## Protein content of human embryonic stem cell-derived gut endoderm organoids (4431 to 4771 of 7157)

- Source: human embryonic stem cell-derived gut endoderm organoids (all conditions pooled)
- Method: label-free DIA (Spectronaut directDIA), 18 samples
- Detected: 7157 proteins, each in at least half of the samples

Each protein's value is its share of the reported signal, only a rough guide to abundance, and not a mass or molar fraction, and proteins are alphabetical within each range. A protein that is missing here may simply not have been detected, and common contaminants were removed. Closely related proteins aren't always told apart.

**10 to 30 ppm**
Isoform of Q2M2I8, AP2-associated protein kinase 1 (AAK1) [A0A096LP25]; Tyrosine-protein kinase ABL1 (ABL1) [P00519]; Long-chain-fatty-acid--CoA ligase 4 (ACSL4) [O60488]; Actin maturation protease (ACTMAP) [Q5BKX5]; Adenylosuccinate synthetase isozyme 1 (ADSS1) [Q8N142]; Actin filament-associated protein 1 (AFAP1) [Q8N556]; ATPase family gene 2 protein homolog B (AFG2B) [Q9BVQ7]; LIM domain-containing protein ajuba (AJUBA) [Q96IF1]; Centrosome-associated protein ALMS1 (ALMS1) [Q8TCU4]; Alpha-protein kinase 3 (ALPK3) [Q96L96]; E3 ubiquitin-protein ligase AMFR (AMFR) [Q9UKV5]; Amphiphysin (AMPH) [P49418]; Protein angel homolog 2 (ANGEL2) [Q5VTE6].
Angiopoietin-related protein 2 (ANGPTL2) [Q9UKU9]; Isoform of Q01484, Ankyrin-2 (ANK2) [A0A5F9ZGX3]; Ankyrin repeat domain-containing protein 46 (ANKRD46) [Q86W74]; Anillin (ANLN) [Q9NQW6]; AP-5 complex subunit sigma-1 (AP5S1) [Q9NUS5]; DCC-interacting protein 13-beta (APPL2) [Q8NEU8]; Rho GTPase-activating protein 26 (ARHGAP26) [Q9UNA1]; Rho GTPase-activating protein 35 (ARHGAP35) [Q9NRY4]; Rho GTPase-activating protein 5 (ARHGAP5) [Q13017]; E3 ubiquitin-protein ligase ARIH1 (ARIH1) [Q9Y4X5]; E3 ubiquitin-protein ligase ARIH2 (ARIH2) [O95376]; ATPase family AAA domain-containing protein 3B (ATAD3B) [Q5T9A4]; Autophagy-related protein 101 (ATG101) [Q9BSB4].
Isoform of Q9Y487, V-type proton ATPase subunit a (ATP6V0A2) [Q8TBM3]; Phospholipid-transporting ATPase IA (ATP8A1) [Q9Y2Q0]; Bcl-2-like protein 13 (BCL2L13) [Q9BXK5]; Biogenesis of lysosome-related organelles complex 1 subunit 6 (BLOC1S6) [Q9UL45]; Protein Njmu-R1 (C17orf75) [Q9HAS0]; Uncharacterized protein C6orf132 (C6orf132) [Q5T0Z8]; Cullin-associated NEDD8-dissociated protein 2 (CAND2) [O75155]; Caspase-2 (CASP2) [P42575]; Coiled-coil domain-containing protein 106 (CCDC106) [Q9BWC9]; Cyclin-L2 (CCNL2) [Q96S94]; Pre-mRNA-processing factor 17 (CDC40) [O60508]; Sororin (CDCA5) [Q96FF9]; Cadherin-3 (CDH3) [P22223].
Cyclin-dependent kinase 17 (CDK17) [Q00537]; Cyclin-dependent kinase inhibitor 1C (CDKN1C) [P49918]; Centrosome-associated protein 350 (CEP350) [Q5VT06]; Centrosomal protein of 72 kDa (CEP72) [Q9P209]; Mitochondrial intermembrane space import and assembly protein 40 (CHCHD4) [Q8N4Q1]; Charged multivesicular body protein 2b (CHMP2B) [Q9UQN3]; Chromatin target of PRMT1 protein (CHTOP) [Q9Y3Y2]; Cytosolic iron-sulfur assembly component 3 (CIAO3) [Q9H6Q4]; Chloride channel CLIC-like protein 1 (CLCC1) [Q96S66]; H(+)/Cl(-) exchange transporter 7 (CLCN7) [P51798]; CCR4-NOT transcription complex subunit 4 (CNOT4) [O95628]; Centriolin (CNTRL) [Q7Z7A1]; Protein cordon-bleu (COBL) [O75128].
Conserved oligomeric Golgi complex subunit 4 (COG4) [Q9H9E3]; Collagen alpha-6(IV) chain (COL4A6) [Q14031]; 2-methoxy-6-polyprenyl-1,4-benzoquinol methylase, mitochondrial (COQ5) [Q5HYK3]; Coronin-2A (CORO2A) [Q92828]; Cytokine receptor-like factor 3 (CRLF3) [Q8IUI8]; CREB-regulated transcription coactivator 1 (CRTC1) [Q6UUV9]; Quinone oxidoreductase-like protein 1 (CRYZL1) [O95825]; Isoform of P49674, Casein kinase I isoform epsilon (CSNK1E) [H0Y5S9]; Alpha-catulin (CTNNAL1) [Q9UBT7]; CWF19-like protein 2 (CWF19L2) [Q2TBE0]; Cytochrome P450 2S1 (CYP2S1) [Q96SQ9]; Deoxycytidine kinase (DCK) [P27707]; Sphingolipid delta(4)-desaturase DES1 (DEGS1) [O15121].
Derlin-1 (DERL1) [Q9BUN8]; Integral membrane protein DGCR2/IDD (DGCR2) [P98153]; Dihydroorotate dehydrogenase (quinone), mitochondrial (DHODH) [Q02127]; Deoxyhypusine synthase (DHPS) [P49366]; Dehydrogenase/reductase SDR family member 4 (DHRS4) [Q9BTZ2]; Divergent protein kinase domain 2A (DIPK2A) [Q8NDZ4]; DmX-like protein 2 (DMXL2) [Q8TDJ6]; Dynein axonemal assembly factor 10 (DNAAF10) [Q96MX6]; Protein kintoun (DNAAF2) [Q9NVR5]; DnaJ homolog subfamily C member 1 (DNAJC1) [Q96KC8]; DnaJ homolog subfamily C member 5 (DNAJC5) [Q9H3Z4]; Dedicator of cytokinesis protein 6 (DOCK6) [Q96HP0]; Diphthine--ammonia ligase (DPH6) [Q7L8W6].
Dipeptidyl peptidase 2 (DPP7) [Q9UHL4]; Sister chromatid cohesion protein DCC1 (DSCC1) [Q9BVC3]; Dystonin (DST) [Q03001]; Dysbindin (DTNBP1) [Q96EV8]; Probable E3 ubiquitin-protein ligase DTX3 (DTX3) [Q8N9I9]; tRNA-dihydrouridine(47) synthase [NAD(P)(+)]-like (DUS3L) [Q96G46]; Transcription factor E2F4 (E2F4) [Q16254]; ELL-associated factor 1 (EAF1) [Q96JC9]; Erythroid differentiation-related factor 1 (EDRF1) [Q3B7T1]; Polycomb protein EED (EED) [O75530]; eIF-2-alpha kinase GCN2 (EIF2AK4) [Q9P2K8]; Very long chain fatty acid elongase 5 (ELOVL5) [Q9NYP7]; Mitochondrial enolase superfamily member 1 (ENOSF1) [Q7L5Y1].
Receptor tyrosine-protein kinase erbB-2 (ERBB2) [P04626]; ERI1 exoribonuclease 3 (ERI3) [O43414]; Epithelial splicing regulatory protein 2 (ESRP2) [Q9H6T0]; Estrogen-related receptor gamma (ESRRG) [P62508]; Protein FAM118B (FAM118B) [Q9BPY3]; Protein FAM171A1 (FAM171A1) [Q5VUB5]; Protein FAM98A (FAM98A) [Q8NCA5]; Fatty acyl-CoA reductase 1 (FAR1) [Q8WVX9]; Fibulin-7 (FBLN7) [Q53RD9]; F-box/LRR-repeat protein 18 (FBXL18) [Q96ME1]; F-box/LRR-repeat protein 19 (FBXL19) [Q6PCT2]; F-box only protein 11 (FBXO11) [Q86XK2]; Four and a half LIM domains protein 2 (FHL2) [Q14192].
Polyphosphoinositide phosphatase (FIG4) [Q92562]; Choline/ethanolamine transporter FLVCR1 (FLVCR1) [Q9Y5Y0]; Formin-like protein 2 (FMNL2) [Q96PY5]; Formin-binding protein 1 (FNBP1) [Q96RU3]; 40S small subunit processome assembly factor 1 (FSAF1) [Q8NDD1]; Fizzy-related protein homolog (FZR1) [Q9UM11]; GA-binding protein subunit beta-1 (GABPB1) [Q06547]; Polypeptide N-acetylgalactosaminyltransferase 1 (GALNT1) [Q10472]; FAD-linked sulfhydryl oxidase ALR (GFER) [P55789]; PDZ domain-containing protein GIPC1 (GIPC1) [O14908]; Glia maturation factor beta (GMFB) [P60983]; Golgin subfamily A member 4 (GOLGA4) [Q13439]; GrpE protein homolog 2, mitochondrial (GRPEL2) [Q8TAA5].
Glutathione S-transferase C-terminal domain-containing protein (GSTCD) [Q8NEC7]; Guanylate kinase (GUK1) [Q16774]; Haloacid dehalogenase-like hydrolase domain-containing protein 3 (HDHD3) [Q9BSH5]; Heme-binding protein 1 (HEBP1) [Q9NRV9]; Adenosine 5'-monophosphoramidase HINT3 (HINT3) [Q9NQE9]; HIRA-interacting protein 3 (HIRIP3) [Q9BW71]; Abasic site processing protein HMCES (HMCES) [Q96FZ2]; 4-hydroxyphenylpyruvate dioxygenase-like protein (HPDL) [Q96IR7]; Serine protease HTRA2, mitochondrial (HTRA2) [O43464]; Hyccin (HYCC1) [Q9BYI3]; Gamma-interferon-inducible protein 16 (IFI16) [Q16666]; Interferon-induced transmembrane protein 3 (IFITM3) [Q01628]; Intraflagellar transport protein 81 homolog (IFT81) [Q8WYA0].
Insulin-like growth factor-binding protein 2 (IGFBP2) [P18065]; NF-kappa-B essential modulator (IKBKG) [Q9Y6K9]; Inhibitor of growth protein 1 (ING1) [Q9UK53]; Inositol polyphosphate-4-phosphatase type I A (INPP4A) [Q96PE3]; Integrator complex subunit 12 (INTS12) [Q96CB8]; Interferon regulatory factor 2-binding protein 1 (IRF2BP1) [Q8IU81]; Probable JmjC domain-containing histone demethylation protein 2C (JMJD1C) [Q15652]; KN motif and ankyrin repeat domain-containing protein 1 (KANK1) [Q14678]; Histone acetyltransferase KAT2A (KAT2A) [Q92830]; Kelch repeat and BTB domain-containing protein 7 (KBTBD7) [Q8WVZ9]; BTB/POZ domain-containing protein KCTD5 (KCTD5) [Q9NXV2]; Kelch domain-containing protein 4 (KLHDC4) [Q8TBB5]; Kelch-like protein 22 (KLHL22) [Q53GT1].
Kelch-like protein 42 (KLHL42) [Q9P2K6]; Kinetochore-associated protein 1 (KNTC1) [P50748]; Laminin subunit alpha-5 (LAMA5) [O15230]; DNA ligase 4 (LIG4) [P49917]; Lipase maturation factor 2 (LMF2) [Q9BU23]; Leucine zipper transcription factor-like protein 1 (LZTFL1) [Q9NQ48]; Mitogen-activated protein kinase kinase kinase 2 (MAP3K2) [Q9Y2U5]; Mitogen-activated protein kinase kinase kinase 4 (MAP3K4) [Q9Y6R4]; Mitogen-activated protein kinase 9 (MAPK9) [P45984]; MAP kinase-activated protein kinase 3 (MAPKAPK3) [Q16644]; MAP/microtubule affinity-regulating kinase 3 (MARK3) [P27448]; MAU2 chromatid cohesion factor homolog (MAU2) [Q9Y6X3]; Calcium uniporter protein, mitochondrial (MCU) [Q8NE86].
Mediator of RNA polymerase II transcription subunit 9 (MED9) [Q9NWA0]; N(6)-adenosine-methyltransferase catalytic subunit METTL3 (METTL3) [Q86U44]; Misshapen-like kinase 1 (MINK1) [Q8N4C8]; Mirror-image polydactyly gene 1 protein (MIPOL1) [Q8TD10]; Protein MIX23 (MIX23) [Q4VC31]; Muskelin (MKLN1) [Q9UL63]; MOB-like protein phocein (MOB4) [Q9Y3A3]; Mitochondrial pyruvate carrier 2 (MPC2) [O95563]; Large ribosomal subunit protein uL10m (MRPL10) [Q7Z7H8]; Large ribosomal subunit protein uL30m (MRPL30) [Q8TCC3]; Large ribosomal subunit protein bL32m (MRPL32) [Q9BYC8]; Large ribosomal subunit protein mL66 (MRPS18A) [Q9NVS2]; Small ribosomal subunit protein mS22 (MRPS22) [P82650].
Small ribosomal subunit protein mS26 (MRPS26) [Q9BYN8]; Small ribosomal subunit protein bS6m (MRPS6) [P82932]; Small ribosomal subunit protein uS9m (MRPS9) [P82933]; Isoform of Q969V6, SAP domain-containing protein (MRTFA) [A0A494BZX7]; RNA-binding protein Musashi homolog 1 (MSI1) [O43347]; Protein misato homolog 1 (MSTO1) [Q9BUK6]; Metallothionein-2 (MT2A/MT1G/MT1X) [P02795]; Myotubularin-related protein 12 (MTMR12) [Q9C0I1]; Methionine synthase reductase (MTRR) [Q9UBK8]; N-acetylglucosamine-1-phosphodiester alpha-N-acetylglucosaminidase (NAGPA) [Q9UK23]; Arylamine N-acetyltransferase 1 (NAT1) [P18440]; Condensin-2 complex subunit H2 (NCAPH2) [Q6IBW4]; Protein NCBP2AS2 (NCBP2AS2) [Q69YL0].
NADH dehydrogenase [ubiquinone] 1 alpha subcomplex subunit 12 (NDUFA12) [Q9UI09]; NADH dehydrogenase [ubiquinone] flavoprotein 3, mitochondrial (NDUFV3) [P56181]; Protein NEDD1 (NEDD1) [Q8NHV4]; Notchless protein homolog 1 (NLE1) [Q9NVX2]; Nucleoside diphosphate kinase 6 (NME6) [O75414]; Nuclear receptor-binding protein (NRBP1) [Q9UHY1]; NAD-capped RNA hydrolase NUDT12 (NUDT12) [Q9BQG2]; Bis(5'-nucleosyl)-tetraphosphatase [asymmetrical] (NUDT2) [P50583]; FMR1-interacting protein NUFIP1 (NUFIP1) [Q9UHK0]; Nucleolar and spindle-associated protein 1 (NUSAP1) [Q9BXS6]; Obscurin-like protein 1 (OBSL1) [O75147]; p21-activated protein kinase-interacting protein 1 (PAK1IP1) [Q9NWT1]; Pre-B-cell leukemia transcription factor 2 (PBX2) [P40425].
Na(+)/H(+) exchange regulatory cofactor NHE-RF3 (PDZK1) [Q5T2W1]; Peroxisomal ATPase PEX6 (PEX6) [Q13608]; Phosphorylase b kinase regulatory subunit alpha, liver isoform (PHKA2) [P46019]; Pleckstrin homology-like domain family B member 1 (PHLDB1) [Q86UU1]; Phosphatidylinositol 3-kinase catalytic subunit type 3 (PIK3C3) [Q8NEB9]; PIN2/TERF1-interacting telomerase inhibitor 1 (PINX1) [Q96BK5]; Pirin (PIR) [O00625]; Polyisoprenoid diphosphate/phosphate phosphohydrolase PLPP6 (PLPP6) [Q8IY26]; Mismatch repair endonuclease PMS2 (PMS2) [P54278]; Pogo transposable element with KRAB domain (POGK) [Q9P215]; Serum paraoxonase/arylesterase 2 (PON2) [Q15165]; Serine/threonine-protein phosphatase 2A 55 kDa regulatory subunit B delta isoform (PPP2R2D) [Q66LE6]; Serine/threonine-protein phosphatase 6 regulatory subunit 1 (PPP6R1) [Q9UPN7].
Phosphoribosyl pyrophosphate synthase-associated protein 1 (PRPSAP1) [Q14558]; Proline-serine-threonine phosphatase-interacting protein 2 (PSTPIP2) [Q9H939]; Phosphatidylserine synthase 2 (PTDSS2) [Q9BVG9]; Tyrosine-protein phosphatase non-receptor type 5 (PTPN5) [P54829]; Receptor-type tyrosine-protein phosphatase kappa (PTPRK) [Q15262]; Peptidyl-tRNA hydrolase 2, mitochondrial (PTRH2) [Q9Y3E5]; PX domain-containing protein kinase-like protein (PXK) [Q7Z7A4]; Protein preY, mitochondrial (PYURF) [Q96I23]; Queuine tRNA-ribosyltransferase accessory subunit 2 (QTRT2) [Q9H974]; Rab11 family-interacting protein 2 (RAB11FIP2) [Q7L804]; Rab11 family-interacting protein 5 (RAB11FIP5) [Q9BXF6]; Rab-3A-interacting protein (RAB3IP) [Q96QF0]; Rab GTPase-activating protein 1-like, isoform 10 (RABGAP1L) [B7ZAP0].
Geranylgeranyl transferase type-2 subunit alpha (RABGGTA) [Q92696]; Rab-like protein 2B (RABL2B) [Q9UNT1]; Ras GTPase-activating protein 2 (RASA2) [Q15283]; Probable RNA-binding protein 23 (RBM23) [Q86U06]; Isoform of Q96D15, Reticulocalbin-3 (RCN3) [M0QZH0]; Transcription factor p65 (RELA) [Q04206]; GTP-binding protein Rheb (RHEB) [Q15382]; E3 ubiquitin-protein ligase RING1 (RING1) [Q06587]; Receptor-interacting serine/threonine-protein kinase 2 (RIPK2) [O43353]; Receptor-interacting serine/threonine-protein kinase 4 (RIPK4) [P57078]; E3 ubiquitin-protein ligase RNF113A (RNF113A) [O15541]; E3 ubiquitin-protein ligase RNF123 (RNF123) [Q5XPI4]; E3 ubiquitin-protein ligase RNF187 (RNF187) [Q5TA31].
E3 ubiquitin-protein ligase RNF220 (RNF220) [Q5VTB9]; RNA polymerase II-associated protein 1 (RPAP1) [Q9BWH6]; Active regulator of SIRT1 (RPS19BP1) [Q86WX3]; Ribosomal protein S6 kinase alpha-3 (RPS6KA3) [P51812]; Ribosomal protein S6 kinase beta-2 (RPS6KB2) [Q9UBS0]; Regulatory-associated protein of mTOR (RPTOR) [Q8N122]; Ras-related protein R-Ras2 (RRAS2) [P62070]; Ribonucleoside-diphosphate reductase subunit M2 B (RRM2B) [Q7LG56]; RWD domain-containing protein 4 (RWDD4) [Q6NW29]; Isoform of Q9Y6B6, GTP-binding protein SAR1b (SAR1B) [D6R9R5]; Store-operated calcium entry-associated regulatory factor (SARAF) [Q96BY9]; Ribosome maturation protein SBDS (SBDS) [Q9Y3A5]; Secretory carrier-associated membrane protein 4 (SCAMP4) [Q969E2].
Protein SCO2 homolog, mitochondrial (SCO2) [O43819]; Syntenin-1 (SDCBP) [O00560]; Neuroserpin (SERPINI1) [Q99574]; Histone-lysine N-methyltransferase SETD1A (SETD1A) [O15047]; Shugoshin 2 (SGO2) [Q562F6]; SH3 domain-containing kinase-binding protein 1 (SH3KBP1) [Q96B97]; Protein shisa-2 homolog (SHISA2) [Q6UWI4]; Protein shisa-5 (SHISA5) [Q8N114]; NAD-dependent protein deacylase sirtuin-5, mitochondrial (SIRT5) [Q9NXA8]; Monocarboxylate transporter 4 (SLC16A3) [O15427]; Long-chain fatty acid transport protein 1 (SLC27A1) [Q6PCB7]; Sodium/hydrogen exchanger 1 (SLC9A1) [P19634]; Small integral membrane protein 12 (SMIM12) [Q96EX1].
Transcription factor SOX-13 (SOX13) [Q9UN79]; Transcription factor Sp1 (SP1) [P08047]; Transcription factor Sp3 (SP3) [Q02447]; Sperm surface protein Sp17 (SPA17) [Q15506]; Sphingosine kinase 2 (SPHK2) [Q9NRA0]; Signal recognition particle 19 kDa protein (SRP19) [P09132]; Signal recognition particle receptor subunit beta (SRPRB) [Q9Y5M8]; Signal transducer and activator of transcription 6 (STAT6) [P42226]; Serine/threonine-protein kinase 35 (STK35) [Q8TDR2]; Serine/threonine-protein kinase 38-like (STK38L) [Q9Y2H1]; STE20/SPS1-related proline-alanine-rich protein kinase (STK39) [Q9UEW8]; Syntaxin-7 (STX7) [O15400]; Formylglycine-generating enzyme (SUMF1) [Q8NBK3].
Surfeit locus protein 1 (SURF1) [Q15526]; SUZ RNA-binding domain-containing (SZRD1) [Q7Z422]; TBC1 domain family member 24 (TBC1D24) [Q9ULP9]; TBC domain-containing protein kinase-like protein (TBCK) [Q8TEA7]; F-box-like/WD repeat-containing protein TBL1X (TBL1X) [O60907]; TATA-box-binding protein (TBP) [P20226]; Tyrosyl-DNA phosphodiesterase 1 (TDP1) [Q9NUW8]; Testis development-related protein (TDRP) [Q86YL5]; Calcineurin B homologous protein 3 (TESC) [Q96BS2]; Thiamine-triphosphatase (THTPA) [Q9BU02]; Protein kish-A (TMEM167A) [Q8TBQ9]; Mitochondrial import receptor subunit TOM40B (TOMM40L) [Q969M1]; Thiopurine S-methyltransferase (TPMT) [P51580].
Trafficking protein particle complex subunit 12 (TRAPPC12) [Q8WVT3]; Trafficking protein particle complex subunit 9 (TRAPPC9) [Q96Q05]; E3 ubiquitin-protein ligase TRIM56 (TRIM56) [Q9BRZ2]; tRNA (adenine(58)-N(1))-methyltransferase catalytic subunit TRMT61A (TRMT61A) [Q96FX7]; tRNA 2'-phosphotransferase 1 (TRPT1) [Q86TN4]; Pseudouridylate synthase TRUB1 (TRUB1) [Q8WWH5]; TSC22 domain family protein 4 (TSC22D4) [Q9Y3Q8]; Pre-rRNA-processing protein TSR2 homolog (TSR2) [Q969E8]; Tetratricopeptide repeat protein 17 (TTC17) [Q96AE7]; Tetratricopeptide repeat protein 39B (TTC39B) [Q5VTQ0]; Transcription termination factor 2 (TTF2) [Q9UNY4]; Tubulin--tyrosine ligase (TTL) [Q8NG68]; Tuftelin (TUFT1) [Q9NNX1].
Thioredoxin domain-containing protein 15 (TXNDC15) [Q96J42]; Ubiquitin-conjugating enzyme E2 G2 (UBE2G2) [P60604]; Ubiquitin-protein ligase E3A (UBE3A) [Q05086]; Upstream-binding protein 1 (UBP1) [Q9NZI7]; E3 ubiquitin-protein ligase UBR2 (UBR2) [Q8IWV8]; Serine/threonine-protein kinase ULK1 (ULK1) [O75385]; Unconventional prefoldin RPB5 interactor 1 (URI1) [O94763]; Ubiquitin carboxyl-terminal hydrolase 13 (USP13) [Q92995]; Ubiquitin carboxyl-terminal hydrolase 16 (USP16) [Q9Y5T5]; Ubiquitin carboxyl-terminal hydrolase 32 (USP32) [Q8NFA0]; Ubiquitin carboxyl-terminal hydrolase 48 (USP48) [Q86UV5]; Histone demethylase UTY (UTY) [O14607]; Valine--tRNA ligase, mitochondrial (VARS2) [Q5ST30].
Isoform of Q9HBM0, Vezatin (VEZT) [F8W8C2]; Isoform of Q7Z3J2, VPS35 endosomal protein sorting factor-like (VPS35L) [E7EWW0]; Vacuolar protein sorting-associated protein 51 homolog (VPS51) [Q9UID3]; Wings apart-like protein homolog (WAPL) [Q7Z5K2]; WD repeat-containing protein 7 (WDR7) [Q9Y4E6]; WD repeat-containing protein 89 (WDR89) [Q96FK6]; Wee1-like protein kinase (WEE1) [P30291]; Serine/threonine-protein kinase WNK3 (WNK3) [Q9BYP7]; Xaa-Pro aminopeptidase 3 (XPNPEP3) [Q9NQH7]; YEATS domain-containing protein 2 (YEATS2) [Q9ULM3]; Protein YIPF6 (YIPF6) [Q96EC8]; Palmitoyltransferase ZDHHC20 (ZDHHC20) [Q5W0Z9]; AN1-type zinc finger protein 5 (ZFAND5) [O76080].
Zinc finger protein with KRAB and SCAN domains 8 (ZKSCAN8) [Q15776]; Zinc finger protein 148 (ZNF148) [Q9UQR1]; Zinc finger protein 280C (ZNF280C) [Q8ND82]; Zinc finger protein 330 (ZNF330) [Q9Y3S2]; Zinc finger protein 608 (ZNF608) [Q9ULD9]; Zinc finger protein 629 (ZNF629) [Q9UEG4]; Zinc finger protein 708 (ZNF708) [P17019]; Zinc finger protein 770 (ZNF770) [Q6IQ21]; Zinc finger protein 808 (ZNF808) [Q8N4W9]; Zinc finger protein 845 (ZNF845) [Q96IR2]; Zinc finger protein 91 (ZNF91) [Q05481].

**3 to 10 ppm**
ATP-binding cassette sub-family B member 10, mitochondrial (ABCB10) [Q9NRK6]; Arylsulfatase K (ARSK) [Q6UWY0]; Growth hormone-inducible transmembrane protein (GHITM) [Q9H3K2]; Programmed cell death protein 2-like (PDCD2L) [Q9BRP1]; DNA polymerase delta subunit 3 (POLD3) [Q15054].